Rattus norvegicus Trem1 Triggering receptor expressed on myeloid cells 1

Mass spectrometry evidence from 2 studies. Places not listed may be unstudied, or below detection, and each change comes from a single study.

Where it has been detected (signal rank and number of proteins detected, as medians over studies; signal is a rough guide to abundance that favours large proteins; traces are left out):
urine	no. 940 of 1900 (1 study)

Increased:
3 h after oleic acid vs before treatment — lung tissue of rats — 6.4x (n=3)
6 h after oleic acid vs before treatment — lung tissue of rats — 4.7x (n=3)
24 h after oleic acid vs before treatment — lung tissue of rats — 2.6x (n=3)